**Staphylococcus aureus SAOUHSC_01058 (GTP-binding protein TypA, putative)**

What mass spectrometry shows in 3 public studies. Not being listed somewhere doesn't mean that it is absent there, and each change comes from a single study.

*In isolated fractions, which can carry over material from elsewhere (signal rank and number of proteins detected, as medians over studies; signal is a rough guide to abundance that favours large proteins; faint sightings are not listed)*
cultured cells, culture medium  rank 180 of 800 (1 study)

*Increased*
Staphylococcus aureus USA300 JE2 strains grown in Mueller-Hinton broth; monensin-resistant mutant 3 vs susceptible parent strain: 1.8× (n=2)
Staphylococcus aureus USA300 JE2 strains grown in Mueller-Hinton broth; monensin-resistant mutant 4 vs susceptible parent strain: 1.5× (n=2)

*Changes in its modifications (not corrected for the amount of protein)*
T559 phosphorylation (Q2G1Y6): Staphylococcus aureus cultures exposed to acidic DMEM; stp deletion vs wild type: 16× higher (n=4)